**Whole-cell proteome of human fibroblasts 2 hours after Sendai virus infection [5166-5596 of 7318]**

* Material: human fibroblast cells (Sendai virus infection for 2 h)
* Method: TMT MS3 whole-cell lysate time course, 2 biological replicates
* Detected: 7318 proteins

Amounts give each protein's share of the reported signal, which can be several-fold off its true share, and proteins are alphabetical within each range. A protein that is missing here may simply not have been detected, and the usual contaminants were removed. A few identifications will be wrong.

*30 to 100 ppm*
symbol	accession	description
ADAM15	Q13444	Disintegrin and metalloproteinase domain-containing protein 15
ADAMTS7	Q9UKP4	A disintegrin and metalloproteinase with thrombospondin motifs 7
AGO3	Q9H9G7	Protein argonaute-3
AGPAT4	Q9NRZ5	1-acyl-sn-glycerol-3-phosphate acyltransferase delta
AKAP10	O43572	A-kinase anchor protein 10, mitochondrial
AKAP6	Q13023	A-kinase anchor protein 6
ALKBH4	Q9NXW9	Alpha-ketoglutarate-dependent dioxygenase alkB homolog 4
AMPH	P49418	Amphiphysin
ANAPC16	Q96DE5	Anaphase-promoting complex subunit 16
ANK3	Q12955	Ankyrin-3
AP1S2	P56377	AP-1 complex subunit sigma-2
ARFRP1	Q13795	ADP-ribosylation factor-related protein 1
ARHGAP22	Q7Z5H3	Rho GTPase-activating protein 22
ARID3A	Q99856	AT-rich interactive domain-containing protein 3A
ARK2N	Q96B23	Protein ARK2N
ATF1	P18846	Cyclic AMP-dependent transcription factor ATF-1
ATG12	O94817	Ubiquitin-like protein ATG12
ATG2A	Q2TAZ0	Autophagy-related protein 2 homolog A
ATN1	P54259	Atrophin-1
B4GALT1	P15291	Beta-1,4-galactosyltransferase 1
B4GALT4	O60513	Beta-1,4-galactosyltransferase 4
BCL7B	Q9BQE9	B-cell CLL/lymphoma 7 protein family member B
BLOC1S2	Q6QNY1	Biogenesis of lysosome-related organelles complex 1 subunit 2
BOD1	Q96IK1	Biorientation of chromosomes in cell division protein 1
BRAT1	Q6PJG6	Integrator complex assembly factor BRAT1
BRCA1	P38398	Breast cancer type 1 susceptibility protein
BRMS1	Q9HCU9	Breast cancer metastasis-suppressor 1
BUD23	O43709	18S rRNA (guanine-N(7))-methyltransferase
C2orf69	Q8N8R5	Mitochondrial protein C2orf69
C3orf38	Q5JPI3	Uncharacterized protein C3orf38
C8orf33	Q9H7E9	UPF0488 protein C8orf33
CAB39L	Q9H9S4	Calcium-binding protein 39-like
CACUL1	Q86Y37	CDK2-associated and cullin domain-containing protein 1
CASKIN1	Q8WXD9	Caskin-1
CASTOR2	A6NHX0	Cytosolic arginine sensor for mTORC1 subunit 2
CCDC71L	Q8N9Z2	Coiled-coil domain-containing protein 71L
CCDC85C	A6NKD9	Coiled-coil domain-containing protein 85C
CCP110	O43303	Centriolar coiled-coil protein of 110 kDa
CD40	P25942	Tumor necrosis factor receptor superfamily member 5
CDCA8	Q53HL2	Borealin
CDS2	O95674	Phosphatidate cytidylyltransferase 2
CENPI	Q92674	Centromere protein I
CEP250	Q9BV73	Centrosome-associated protein CEP250
CEP85	Q6P2H3	Centrosomal protein of 85 kDa
CETN3	O15182	Centrin-3
CGAS	Q8N884	Cyclic GMP-AMP synthase
CHD7	Q9P2D1	Chromodomain-helicase-DNA-binding protein 7
CHEK2	O96017	Serine/threonine-protein kinase Chk2
CLCN3	P51790	H(+)/Cl(-) exchange transporter 3
CLEC3B	P05452	Tetranectin
COG8	Q96MW5	Conserved oligomeric Golgi complex subunit 8
COX5A	P20674	Cytochrome c oxidase subunit 5A, mitochondrial
COX6C	P09669	Cytochrome c oxidase subunit 6C
CPEB4	Q17RY0	Cytoplasmic polyadenylation element-binding protein 4
CSNK1G3	Q9Y6M4	Casein kinase I isoform gamma-3
CTSK	P43235	Cathepsin K
CXorf38	Q8TB03	Uncharacterized protein CXorf38
CYBRD1	Q53TN4	Plasma membrane ascorbate-dependent reductase CYBRD1
DAXX	Q9UER7	Death domain-associated protein 6
DCUN1D4	Q92564	DCN1-like protein 4
DENND5B	Q6ZUT9	DENN domain-containing protein 5B
DESI1	Q6ICB0	Desumoylating isopeptidase 1
DGKD	Q16760	Diacylglycerol kinase delta
DHRS1	Q96LJ7	Dehydrogenase/reductase SDR family member 1
DR1	Q01658	Protein Dr1
DYNLT1	P63172	Dynein light chain Tctex-type 1
EPHB3	P54753	Ephrin type-B receptor 3
ERF	P50548	ETS domain-containing transcription factor ERF
EXOC6	Q8TAG9	Exocyst complex component 6
FAM193A	P78312	Protein FAM193A
FAU	P62861	Ubiquitin-like FUBI-ribosomal protein eS30 fusion protein
FBXO28	Q9NVF7	F-box only protein 28
FBXO7	Q9Y3I1	F-box only protein 7
FEZ2	Q9UHY8	Fasciculation and elongation protein zeta-2
FLI1	Q01543	Friend leukemia integration 1 transcription factor
FOCAD	Q5VW36	Focadhesin
FRMD8	Q9BZ67	FERM domain-containing protein 8
GABARAPL1	Q9H0R8	Gamma-aminobutyric acid receptor-associated protein-like 1
GARRE1	O15063	Granule associated Rac and RHOG effector protein 1
GBP2	P32456	Guanylate-binding protein 2
GFER	P55789	FAD-linked sulfhydryl oxidase ALR
GNPTG	Q9UJJ9	N-acetylglucosamine-1-phosphotransferase subunit gamma
GON4L	Q3T8J9	GON-4-like protein
GPATCH2	Q9NW75	G patch domain-containing protein 2
GREM2	Q9H772	Gremlin-2
GSPT2	Q8IYD1	Eukaryotic peptide chain release factor GTP-binding subunit ERF3B
GSTT2	P0CG29	Glutathione S-transferase theta-2
GTPBP6	O43824	Putative GTP-binding protein 6
HACD1	B0YJ81	Very-long-chain (3R)-3-hydroxyacyl-CoA dehydratase 1
HAUS8	Q9BT25	HAUS augmin-like complex subunit 8
HAX1	O00165	HCLS1-associated protein X-1
HIF1AN	Q9NWT6	Hypoxia-inducible factor 1-alpha inhibitor
HIRA	P54198	Protein HIRA
HLA-E	P13747	HLA class I histocompatibility antigen, alpha chain E
HLA-F	P30511	HLA class I histocompatibility antigen, alpha chain F
HMGN3	Q15651	High mobility group nucleosome-binding domain-containing protein 3
HSF1	Q00613	Heat shock factor protein 1
IFRD1	O00458	Interferon-related developmental regulator 1
IFT56	A0AVF1	Intraflagellar transport protein 56
IGDCC4	Q8TDY8	Immunoglobulin superfamily DCC subclass member 4
IL6ST	P40189	Interleukin-6 receptor subunit beta
INTS7	Q9NVH2	Integrator complex subunit 7
IPO13	O94829	Importin-13
ISCA2	Q86U28	Iron-sulfur cluster assembly 2 homolog, mitochondrial
ISG15	P05161	Ubiquitin-like protein ISG15
ISY1	Q9ULR0	Pre-mRNA-splicing factor ISY1 homolog
KANSL2	Q9H9L4	KAT8 regulatory NSL complex subunit 2
KCTD5	Q9NXV2	BTB/POZ domain-containing protein KCTD5
KDM6A	O15550	Lysine-specific demethylase 6A
KDSR	Q06136	3-ketodihydrosphingosine reductase
KIFC3	Q9BVG8	Kinesin-like protein KIFC3
KLHDC4	Q8TBB5	Kelch domain-containing protein 4
LAMTOR1	Q6IAA8	Ragulator complex protein LAMTOR1
LCOR	Q96JN0	Ligand-dependent corepressor
LDLRAP1	Q5SW96	Low density lipoprotein receptor adapter protein 1
LGALS8	O00214	Galectin-8
LPCAT3	Q6P1A2	Lysophospholipid acyltransferase 5
MAEA	Q7L5Y9	E3 ubiquitin-protein transferase MAEA
MAN1A1	P33908	Mannosyl-oligosaccharide 1,2-alpha-mannosidase IA
MAU2	Q9Y6X3	MAU2 chromatid cohesion factor homolog
ME3	Q16798	NADP-dependent malic enzyme, mitochondrial
MEAF6	Q9HAF1	Chromatin modification-related protein MEAF6
MED20	Q9H944	Mediator of RNA polymerase II transcription subunit 20
MGAT2	Q10469	Alpha-1,6-mannosyl-glycoprotein 2-beta-N-acetylglucosaminyltransferase
MGAT4B	Q9UQ53	Alpha-1,3-mannosyl-glycoprotein 4-beta-N-acetylglucosaminyltransferase B
MGLL	Q99685	Monoglyceride lipase
MID1	O15344	E3 ubiquitin-protein ligase Midline-1
MIF4GD	A9UHW6	MIF4G domain-containing protein
MKNK1	Q9BUB5	MAP kinase-interacting serine/threonine-protein kinase 1
MLST8	Q9BVC4	Target of rapamycin complex subunit LST8
MMGT1	Q8N4V1	ER membrane protein complex subunit 5
MMS22L	Q6ZRQ5	Protein MMS22-like
MRPL13	Q9BYD1	Large ribosomal subunit protein uL13m
MRPL14	Q6P1L8	Large ribosomal subunit protein uL14m
MRPL23	Q16540	Large ribosomal subunit protein uL23m
MRPS21	P82921	Small ribosomal subunit protein bS21m
MRPS28	Q9Y2Q9	Small ribosomal subunit protein bS1m
NACC2	Q96BF6	Nucleus accumbens-associated protein 2
NCS1	P62166	Neuronal calcium sensor 1
NDST1	P52848	Bifunctional heparan sulfate N-deacetylase/N-sulfotransferase 1
NDUFAF1	Q9Y375	Complex I intermediate-associated protein 30, mitochondrial
NEB	P20929	Nebulin
NFRKB	Q6P4R8	Nuclear factor related to kappa-B-binding protein
NFU1	Q9UMS0	NFU1 iron-sulfur cluster scaffold homolog, mitochondrial
NHLRC3	Q5JS37	NHL repeat-containing protein 3
NKAP	Q8N5F7	NF-kappa-B-activating protein
NLE1	Q9NVX2	Notchless protein homolog 1
NLRX1	Q86UT6	NLR family member X1
NR4A3	Q92570	Nuclear receptor subfamily 4 group A member 3
NRDE2	Q9H7Z3	Nuclear exosome regulator NRDE2
NSD1	Q96L73	Histone-lysine N-methyltransferase, H3 lysine-36 specific
NSL1	Q96IY1	Kinetochore-associated protein NSL1 homolog
NT5DC2	Q9H857	5'-nucleotidase domain-containing protein 2
NTPCR	Q9BSD7	Cancer-related nucleoside-triphosphatase
ORC2	Q13416	Origin recognition complex subunit 2
ORC3	Q9UBD5	Origin recognition complex subunit 3
ORC5	O43913	Origin recognition complex subunit 5
P4HA3	Q7Z4N8	Prolyl 4-hydroxylase subunit alpha-3
P4HTM	Q9NXG6	Transmembrane prolyl 4-hydroxylase
PAFAH1B2	P68402	Platelet-activating factor acetylhydrolase IB subunit alpha2
PCIF1	Q9H4Z3	mRNA (2'-O-methyladenosine-N(6)-)-methyltransferase
PHF10	Q8WUB8	PHD finger protein 10
PHKA2	P46019	Phosphorylase b kinase regulatory subunit alpha, liver isoform
PIP4K2C	Q8TBX8	Phosphatidylinositol 5-phosphate 4-kinase type-2 gamma
PIR	O00625	Pirin
PLA2G15	Q8NCC3	Lysosomal phospholipase A and acyltransferase
PLAT	P00750	Tissue-type plasminogen activator
PLEKHM2	Q8IWE5	Pleckstrin homology domain-containing family M member 2
POLR2G	P62487	DNA-directed RNA polymerase II subunit RPB7
POP4	O95707	Ribonuclease P protein subunit p29
POU2F1	P14859	POU domain, class 2, transcription factor 1
PPP1CC	P36873	Serine/threonine-protein phosphatase PP1-gamma catalytic subunit
PPP2R3C	Q969Q6	Serine/threonine-protein phosphatase 2A regulatory subunit B'' subunit gamma
PRAF2	O60831	PRA1 family protein 2
PRKAB1	Q9Y478	5'-AMP-activated protein kinase subunit beta-1
PRRX2	Q99811	Paired mesoderm homeobox protein 2
PSTPIP2	Q9H939	Proline-serine-threonine phosphatase-interacting protein 2
PTDSS1	P48651	Phosphatidylserine synthase 1
PTGES2	Q9H7Z7	Prostaglandin E synthase 2
PTPRJ	Q12913	Receptor-type tyrosine-protein phosphatase eta
PUS7L	Q9H0K6	Pseudouridylate synthase PUS7L
PYCR3	Q53H96	Pyrroline-5-carboxylate reductase 3
RABAC1	Q9UI14	Prenylated Rab acceptor protein 1
RABGGTB	P53611	Geranylgeranyl transferase type-2 subunit beta
RAD18	Q9NS91	E3 ubiquitin-protein ligase RAD18
RASSF8	Q8NHQ8	Ras association domain-containing protein 8
RBM23	Q86U06	Probable RNA-binding protein 23
RECQL5	O94762	ATP-dependent DNA helicase Q5
REXO1	Q8N1G1	RNA exonuclease 1 homolog
RHOJ	Q9H4E5	Rho-related GTP-binding protein RhoJ
RLF	Q13129	Zinc finger protein Rlf
RNF11	Q9Y3C5	RING finger protein 11
RPIA	P49247	Ribose-5-phosphate isomerase
RPP38	P78345	Ribonuclease P protein subunit p38
RTTN	Q86VV8	Rotatin
SCAP	Q12770	Sterol regulatory element-binding protein cleavage-activating protein
SDC4	P31431	Syndecan-4
SDCBP	O00560	Syntenin-1
SDCCAG8	Q86SQ7	Serologically defined colon cancer antigen 8
SELENOK	Q9Y6D0	Selenoprotein K
SHC3	Q92529	SHC-transforming protein 3
SHMT1	P34896	Serine hydroxymethyltransferase, cytosolic
SIRT2	Q8IXJ6	NAD-dependent protein deacetylase sirtuin-2
SMG5	Q9UPR3	Nonsense-mediated mRNA decay factor SMG5
SMG9	Q9H0W8	Nonsense-mediated mRNA decay factor SMG9
SMNDC1	O75940	Survival of motor neuron-related-splicing factor 30
SMURF1	Q9HCE7	E3 ubiquitin-protein ligase SMURF1
SNIP1	Q8TAD8	Smad nuclear-interacting protein 1
SNU13	P55769	NHP2-like protein 1
SNUPN	O95149	Snurportin-1
SNX19	Q92543	Sorting nexin-19
SOCS2	O14508	Suppressor of cytokine signaling 2
SP1	P08047	Transcription factor Sp1
SPAG1	Q07617	Sperm-associated antigen 1
SPATA20	Q8TB22	Spermatogenesis-associated protein 20
SPC24	Q8NBT2	Kinetochore protein Spc24
SPRYD4	Q8WW59	SPRY domain-containing protein 4
SQLE	Q14534	Squalene monooxygenase
SSPN	Q14714	Sarcospan
STX17	P56962	Syntaxin-17
SUFU	Q9UMX1	Suppressor of fused homolog
SYTL4	Q96C24	Synaptotagmin-like protein 4
TAF1	P21675	Transcription initiation factor TFIID subunit 1
TATDN2	Q93075	3'-5' RNA nuclease TATDN2
TBC1D22B	Q9NU19	TBC1 domain family member 22B
TCEAL1	Q15170	Transcription elongation factor A protein-like 1
TEX10	Q9NXF1	Testis-expressed protein 10
THBS3	P49746	Thrombospondin-3
TIA1	P31483	Cytotoxic granule associated RNA binding protein TIA1
TIMM21	Q9BVV7	Mitochondrial import inner membrane translocase subunit Tim21
TLE3	Q04726	Transducin-like enhancer protein 3
TMCO3	Q6UWJ1	Transmembrane and coiled-coil domain-containing protein 3
TMEM109	Q9BVC6	Voltage-gated monoatomic cation channel TMEM109
TMEM11	P17152	Transmembrane protein 11, mitochondrial
TMEM237	Q96Q45	Transmembrane protein 237
TMEM47	Q9BQJ4	Transmembrane protein 47
TPCN1	Q9ULQ1	Two pore channel protein 1
TPD52L1	Q16890	Tumor protein D53
TRAPPC3	O43617	Trafficking protein particle complex subunit 3
TRAPPC6B	Q86SZ2	Trafficking protein particle complex subunit 6B
TRIM22	Q8IYM9	E3 ubiquitin-protein ligase TRIM22
TSPAN31	Q12999	Tetraspanin-31
TSPYL1	Q9H0U9	Testis-specific Y-encoded-like protein 1
TSR3	Q9UJK0	18S rRNA aminocarboxypropyltransferase
TUBGCP6	Q96RT7	Gamma-tubulin complex component 6
TVP23C	Q96ET8	Golgi apparatus membrane protein TVP23 homolog C
UBE2E1	P51965	Ubiquitin-conjugating enzyme E2 E1
UBE2E3	Q969T4	Ubiquitin-conjugating enzyme E2 E3
UBE2J1	Q9Y385	Ubiquitin-conjugating enzyme E2 J1
UBE2L6	O14933	Ubiquitin/ISG15-conjugating enzyme E2 L6
UQCC1	Q9NVA1	Ubiquinol-cytochrome c reductase complex assembly factor 1
UQCRQ	O14949	Cytochrome b-c1 complex subunit 8
UXT	Q9UBK9	Protein UXT
VAMP3	Q15836	Vesicle-associated membrane protein 3
VANGL1	Q8TAA9	Vang-like protein 1
WRAP53	Q9BUR4	Telomerase Cajal body protein 1
ZBTB11	O95625	Zinc finger and BTB domain-containing protein 11
ZBTB38	Q8NAP3	Zinc finger and BTB domain-containing protein 38
ZBTB47	Q9UFB7	Zinc finger and BTB domain-containing protein 47
ZDHHC13	Q8IUH4	Palmitoyltransferase ZDHHC13
ZFAND2B	Q8WV99	AN1-type zinc finger protein 2B
ZFP36L2	P47974	mRNA decay activator protein ZFP36L2
ZFPM2	Q8WW38	Zinc finger protein ZFPM2
ZNF292	O60281	Zinc finger protein 292
ZNF579	Q8NAF0	Zinc finger protein 579
ZNF787	Q6DD87	Zinc finger protein 787
ZNG1A	Q9BRT8	Zinc-regulated GTPase metalloprotein activator 1A

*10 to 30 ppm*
symbol	protein id	protein name
ABCB10	Q9NRK6	ATP-binding cassette sub-family B member 10, mitochondrial
ABCC3	O15438	ATP-binding cassette sub-family C member 3
ACTR8	Q9H981	Actin-related protein 8
ACYP2	P14621	Acylphosphatase-2
ADIRF	Q15847	Adipogenesis regulatory factor
AGA	P20933	N(4)-(beta-N-acetylglucosaminyl)-L-asparaginase
AMDHD2	Q9Y303	N-acetylglucosamine-6-phosphate deacetylase
ANGEL2	Q5VTE6	Protein angel homolog 2
ANGPTL2	Q9UKU9	Angiopoietin-related protein 2
AP3M2	P53677	AP-3 complex subunit mu-2
AP4B1	Q9Y6B7	AP-4 complex subunit beta-1
ARL8A	Q96BM9	ADP-ribosylation factor-like protein 8A
ASH1L	Q9NR48	Histone-lysine N-methyltransferase ASH1L
ATXN7L3	Q14CW9	Ataxin-7-like protein 3
BID	P55957	BH3-interacting domain death agonist
CBLB	Q13191	E3 ubiquitin-protein ligase CBL-B
CCNL1	Q9UK58	Cyclin-L1
CDC42EP2	O14613	Cdc42 effector protein 2
CDK2AP2	O75956	Cyclin-dependent kinase 2-associated protein 2
CDR2	Q01850	Cerebellar degeneration-related protein 2
CEBPG	P53567	CCAAT/enhancer-binding protein gamma
CHD5	Q8TDI0	Chromodomain-helicase-DNA-binding protein 5
CLASRP	Q8N2M8	CLK4-associating serine/arginine rich protein
COMMD2	Q86X83	COMM domain-containing protein 2
COX17	Q14061	Cytochrome c oxidase copper chaperone
DCAKD	Q8WVC6	Dephospho-CoA kinase domain-containing protein
DCUN1D3	Q8IWE4	DCN1-like protein 3
DHX33	Q9H6R0	ATP-dependent RNA helicase DHX33
DHX35	Q9H5Z1	Probable ATP-dependent RNA helicase DHX35
DHX40	Q8IX18	Probable ATP-dependent RNA helicase DHX40
DIXDC1	Q155Q3	Dixin
DNAJB2	P25686	DnaJ homolog subfamily B member 2
DNASE2	O00115	Deoxyribonuclease-2-alpha
EFCAB14	O75071	EF-hand calcium-binding domain-containing protein 14
EIF1AD	Q8N9N8	Probable RNA-binding protein EIF1AD
EIF4EBP1	Q13541	Eukaryotic translation initiation factor 4E-binding protein 1
ENTPD4	Q9Y227	Ectonucleoside triphosphate diphosphohydrolase 4
ERGIC2	Q96RQ1	Endoplasmic reticulum-Golgi intermediate compartment protein 2
EXOSC1	Q9Y3B2	Exosome complex component CSL4
FAM171A1	Q5VUB5	Protein FAM171A1
FAM76A	Q8TAV0	Protein FAM76A
FGF1	P05230	Fibroblast growth factor 1
FIG4	Q92562	Polyphosphoinositide phosphatase
FOXP1	Q9H334	Forkhead box protein P1
FOXRED1	Q96CU9	FAD-dependent oxidoreductase domain-containing protein 1
GABARAPL2	P60520	Gamma-aminobutyric acid receptor-associated protein-like 2
GAN	Q9H2C0	Gigaxonin
GATB	O75879	Glutamyl-tRNA(Gln) amidotransferase subunit B, mitochondrial
GDE1	Q9NZC3	Glycerophosphodiester phosphodiesterase 1
GMEB2	Q9UKD1	Glucocorticoid modulatory element-binding protein 2
GPD1L	Q8N335	Glycerol-3-phosphate dehydrogenase 1-like protein
GPR107	Q5VW38	Protein GPR107
GRAMD1B	Q3KR37	Protein Aster-B
GRIK2	Q13002	Glutamate receptor ionotropic, kainate 2
HEG1	Q9ULI3	Protein HEG homolog 1
HGFAC	Q04756	Hepatocyte growth factor activator serine protease
HRAS	P01112	GTPase HRas
ICMT	O60725	Protein-S-isoprenylcysteine O-methyltransferase
IFT140	Q96RY7	Intraflagellar transport protein 140 homolog
IFT20	Q8IY31	Intraflagellar transport protein 20 homolog
IMPACT	Q9P2X3	Protein IMPACT
JAGN1	Q8N5M9	Protein jagunal homolog 1
JUNB	P17275	Transcription factor JunB
KDM3A	Q9Y4C1	Lysine-specific demethylase 3A
KDM5A	P29375	Lysine-specific demethylase 5A
KLHL11	Q9NVR0	Kelch-like protein 11
LARP1B	Q659C4	La-related protein 1B
LATS1	O95835	Serine/threonine-protein kinase LATS1
LCMT2	O60294	tRNA wybutosine-synthesizing protein 4
LIMK1	P53667	LIM domain kinase 1
LIX1L	Q8IVB5	LIX1-like protein
LYPLA1	O75608	Acyl-protein thioesterase 1
LYPLAL1	Q5VWZ2	Lysophospholipase-like protein 1
MAN2B2	Q9Y2E5	Epididymis-specific alpha-mannosidase
MANBA	O00462	Beta-mannosidase
MANBAL	Q9NQG1	Protein MANBAL
MBLAC2	Q68D91	Acyl-coenzyme A thioesterase MBLAC2
MBOAT2	Q6ZWT7	Membrane-bound glycerophospholipid O-acyltransferase 2
MECR	Q9BV79	Enoyl-[acyl-carrier-protein] reductase, mitochondrial
MED21	Q13503	Mediator of RNA polymerase II transcription subunit 21
MICOS13	Q5XKP0	MICOS complex subunit MIC13
MIEN1	Q9BRT3	Migration and invasion enhancer 1
MLF2	Q15773	Myeloid leukemia factor 2
MOB3A	Q96BX8	MOB kinase activator 3A
MOSPD1	Q9UJG1	Motile sperm domain-containing protein 1
MRPL27	Q9P0M9	Large ribosomal subunit protein bL27m
MRPL28	Q13084	Large ribosomal subunit protein bL28m
MRPS12	O15235	Small ribosomal subunit protein uS12m
MSL1	Q68DK7	Male-specific lethal 1 homolog
MTO1	Q9Y2Z2	5-taurinomethyluridine-[tRNA] synthase subunit MTO1, mitochondrial
NDUFA6	P56556	NADH dehydrogenase [ubiquinone] 1 alpha subcomplex subunit 6
NEGR1	Q7Z3B1	Neuronal growth regulator 1
NFKBIA	P25963	NF-kappa-B inhibitor alpha
NFKBIL1	Q9UBC1	NF-kappa-B inhibitor-like protein 1
NIN	Q8N4C6	Ninein
NOPCHAP1	Q8N5I9	NOP protein chaperone 1
NR2C1	P13056	Nuclear receptor subfamily 2 group C member 1
NRGN	Q92686	Neurogranin
NUDT16	Q96DE0	U8 snoRNA-decapping enzyme
NUDT2	P50583	Bis(5'-nucleosyl)-tetraphosphatase [asymmetrical]
NYNRIN	Q9P2P1	Protein NYNRIN
OSMR	Q99650	Oncostatin-M-specific receptor subunit beta
OSTC	Q9NRP0	Oligosaccharyltransferase complex subunit OSTC
OTUD3	Q5T2D3	OTU domain-containing protein 3
PARD3B	Q8TEW8	Partitioning defective 3 homolog B
PDE6D	O43924	Retinal rod rhodopsin-sensitive cGMP 3',5'-cyclic phosphodiesterase subunit delta
PDPK1	O15530	3-phosphoinositide-dependent protein kinase 1
PHF23	Q9BUL5	PHD finger protein 23
POM121C	A8CG34	Nuclear envelope pore membrane protein POM 121C
POMT2	Q9UKY4	Protein O-mannosyl-transferase 2
PPP2CA	P67775	Serine/threonine-protein phosphatase 2A catalytic subunit alpha isoform
PTBP2	Q9UKA9	Polypyrimidine tract-binding protein 2
PTP4A2	Q12974	Protein tyrosine phosphatase type IVA 2
QTRT2	Q9H974	Queuine tRNA-ribosyltransferase accessory subunit 2
RAB11FIP1	Q6WKZ4	Rab11 family-interacting protein 1
RAB15	P59190	Ras-related protein Rab-15
RAB29	O14966	Ras-related protein Rab-7L1
RAB5B	P61020	Ras-related protein Rab-5B
RBL1	P28749	Retinoblastoma-like protein 1
RBM45	Q8IUH3	RNA-binding protein 45
RBM7	Q9Y580	RNA-binding protein 7
RCAN1	P53805	Calcipressin-1
RGS12	O14924	Regulator of G-protein signaling 12
RIDA	P52758	2-iminobutanoate/2-iminopropanoate deaminase
RIPOR2	Q9Y4F9	Rho family-interacting cell polarization regulator 2
RNASET2	O00584	Ribonuclease T2
RPAP2	Q8IXW5	Putative RNA polymerase II subunit B1 CTD phosphatase RPAP2
RSBN1	Q5VWQ0	Lysine-specific demethylase 9
SCML2	Q9UQR0	Sex comb on midleg-like protein 2
SDC1	P18827	Syndecan-1
SDE2	Q6IQ49	Splicing regulator SDE2
SEC22A	Q96IW7	Vesicle-trafficking protein SEC22a
SERPINB2	P05120	Plasminogen activator inhibitor 2
SHB	Q15464	SH2 domain-containing adapter protein B
SLC17A5	Q9NRA2	Sialin
SLC1A4	P43007	Neutral amino acid transporter A
SLC35F6	Q8N357	Solute carrier family 35 member F6
SNX15	Q9NRS6	Sorting nexin-15
SRF	P11831	Serum response factor
SRSF8	Q9BRL6	Serine/arginine-rich splicing factor 8
STEAP1	Q9UHE8	STEAP1 protein
STX10	O60499	Syntaxin-10
TMEM30A	Q9NV96	Cell cycle control protein 50A
TMEM35A	Q53FP2	Novel acetylcholine receptor chaperone
TNK2	Q07912	Activated CDC42 kinase 1
TOR4A	Q9NXH8	Torsin-4A
TRAF3IP1	Q8TDR0	TRAF3-interacting protein 1
TRAF7	Q6Q0C0	E3 ubiquitin-protein ligase TRAF7
TRERF1	Q96PN7	Transcriptional-regulating factor 1
TRIM44	Q96DX7	Tripartite motif-containing protein 44
TRO	Q12816	Trophinin
TSHZ3	Q63HK5	Teashirt homolog 3
UBL4A	P11441	Ubiquitin-like protein 4A
UCK2	Q9BZX2	Uridine-cytidine kinase 2
WDR19	Q8NEZ3	WD repeat-containing protein 19
WDR4	P57081	tRNA (guanine-N(7)-)-methyltransferase non-catalytic subunit WDR4
WDR89	Q96FK6	WD repeat-containing protein 89
WWP2	O00308	NEDD4-like E3 ubiquitin-protein ligase WWP2
XPR1	Q9UBH6	Solute carrier family 53 member 1
YIPF4	Q9BSR8	Protein YIPF4
ZBTB10	Q96DT7	Zinc finger and BTB domain-containing protein 10
ZCCHC24	Q8N2G6	Zinc finger CCHC domain-containing protein 24
ZNF131	P52739	Zinc finger protein 131
ZNF143	P52747	Zinc finger protein 143